**CL 86:13**

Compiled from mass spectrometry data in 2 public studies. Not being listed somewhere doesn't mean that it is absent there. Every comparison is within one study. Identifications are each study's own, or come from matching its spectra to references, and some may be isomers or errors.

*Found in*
* retina (Mus musculus) | 1 study
* sciatic nerve (Mus musculus) | 1 study
* blood plasma (Mus musculus) | 1 study

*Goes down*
* 30 days after rotator cuff tear vs before tear, in left supraspinatus muscle of rats: 2.2-fold (n=5)
* 60 days after rotator cuff tear vs before tear, in left supraspinatus muscle of rats: 1.5-fold (n=5)